# Hexokinase-2 (Hk2) in Rattus norvegicus [P27881]

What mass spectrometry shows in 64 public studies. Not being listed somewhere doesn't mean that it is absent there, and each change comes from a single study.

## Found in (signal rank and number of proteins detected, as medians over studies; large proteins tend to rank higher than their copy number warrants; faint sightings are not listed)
cardiomyocyte-neuron co-culture; rank 160 of 2500 (1 study)
NR8383 macrophages; rank 150 of 1300 (1 study)
heart primordium; rank 370 of 7200 (1 study)
primitive heart tube; rank 370 of 7100 (1 study)
left ventricle; rank 350 of 5400 (1 study)
right atrium; rank 400 of 5700 (1 study)
left atrium; rank 460 of 5600 (1 study)
NR8383 cells; rank 370 of 3700 (2 studies, 120 to 630)
right ventricle; rank 410 of 3200 (2 studies, 330 to 480)
prostate; rank 500 of 3900 (1 study)
heart left ventricle; rank 560 of 3300 (4 studies, 160 to 920)
bone marrow mesenchymal stromal cells; rank 900 of 7300 (1 study)
retina; rank 210 of 350 (1 study)
skeletal muscle; rank 570 of 2600 (2 studies, 470 to 660)
C6 cells; rank 430 of 1300 (1 study)
heart; rank 580 of 2100 (13 studies, middle half 440 to 790)
RCS cells; rank 860 of 3400 (1 study)
cardiomyocytes; rank 930 of 3500 (4 studies, 240 to 1400)
heart ventricle; rank 730 of 2100 (1 study)
PC12 cells; rank 1100 of 3600 (3 studies, 520 to 1200)
muscle; rank 680 of 1400 (1 study)
testis; rank 1100 of 3000 (4 studies, 780 to 1900)
oligodendrocyte precursor cells; rank 1300 of 3400 (1 study)
atrial cardiomyocytes; rank 1600 of 4400 (1 study)
colon; rank 1200 of 1800 (1 study)
lung; rank 2500 of 7600 (2 studies, 1700 to 3300)
cardiac fibroblasts; rank 1700 of 2800 (1 study)
thymus; rank 2000 of 3800 (1 study)
Sertoli cells; rank 2200 of 4400 (1 study)
cultured neuronal cells; rank 2700 of 6300 (1 study)
spermatocytes; rank 2300 of 4300 (1 study)
astrocytes; rank 2100 of 3700 (1 study)
spermatids; rank 2700 of 4200 (1 study)
submandibular gland; rank 2800 of 4700 (1 study)
neurointermediate lobe of pituitary; rank 3900 of 7400 (2 studies, 3100 to 4700)
spinal cord; rank 3700 of 6600 (3 studies, 390 to 4100)
kidney; rank 4000 of 7300 (3 studies, 1500 to 5000)

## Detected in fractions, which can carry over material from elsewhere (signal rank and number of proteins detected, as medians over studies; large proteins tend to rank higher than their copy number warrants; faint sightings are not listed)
L6 myoblasts, membranes; rank 310 of 6200 (1 study)
right ventricle, mitochondria; rank 220 of 2500 (1 study)
cardiomyocytes, membranes and myofilaments; rank 230 of 1500 (1 study)
heart, mitochondria; rank 210 of 790 (1 study)

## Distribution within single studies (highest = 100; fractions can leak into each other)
heart 100, skeletal muscle 94, testis 61, spleen 12, down to kidney 5
skeletal muscle 100, testis 53, kidney 22, lung 18
angiotumoroids 100, microvascular fragment spheroids 92, tumor cell spheroids 42

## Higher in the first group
angiotumoroids of primary rat breast tumor cells co-cultured with adipose-derived microvascular fragments in low-attachment culture vs spheroids of primary rat breast tumor cells grown in low-attachment culture; angiotumoroid (tumor cells plus microvascular fragments) vs tumor cell spheroid: 2.3× (n=4)
right brain hemisphere of postnatal day 7 Wistar rat pups; hypoxia-ischemia with placebo vs sham surgery: 1.7× (n=12)
ventricular heart tissue of 3-week-old rats; Rbm20 knockout vs wild type: 1.8× (n=8)
hippocampus of young (1.5-month-old) male rats; NHE6 knockout vs wild type: 1.5× (n=7)
hippocampus of 8.5-month-old male rats; NHE6 knockout vs wild type: 1.7× (n=7)
membrane-enriched fraction of rat L6 myoblast cell line differentiated into myotubes; 3 days of differentiation vs undifferentiated myoblasts: 1.4× (n=3)
membrane-enriched fraction of rat L6 myoblast cell line differentiated into myotubes; 7-day myotubes vs undifferentiated myoblasts: 2.5× (n=3)
primary cells from DMBA-induced mammary tumours of female Wistar rats, expanded in culture; 3D spheroid culture vs 2D monolayer culture: 2.5× (n=5)
spinal cord of adult Sprague-Dawley rats; cryoapplication spinal cord injury site vs intact (15 h): 1.8× (n=2)

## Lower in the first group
primary liver sinusoidal endothelial cells from male Sprague Dawley rats, cultured on collagen; dexamethasone vs untreated, both at 24 h: 1.4× (n=3)
primary liver sinusoidal endothelial cells from male Sprague Dawley rats, cultured on collagen; dexamethasone plus IL-1β vs IL-1β alone, at 24 h: 1.3× (n=3)
neonatal rat ventricular myocytes in culture; Tbx18 transduction vs GFP transduction: 2.2× (n=5)
rat PC12 cells (total cell lysate); ATG5 knockout vs wild type: 2.3× (n=3)

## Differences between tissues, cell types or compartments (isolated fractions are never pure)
Rattus norvegicus; cardiac fibroblasts vs cardiomyocytes: 2.5× lower (n=3)
heart tissue of rats; left atrium vs left ventricle: 1.8× lower (n=3)
Rattus norvegicus; skeletal muscle vs liver, both fresh frozen: quantified only in muscle frozen (n=4)
Rattus norvegicus; leg muscle vs kidney: 4.8× higher (n=4)
Rattus norvegicus; testis vs liver, both fresh frozen: quantified only in testis frozen (n=4)
Rattus norvegicus; testis vs kidney: 2.5× higher (n=4)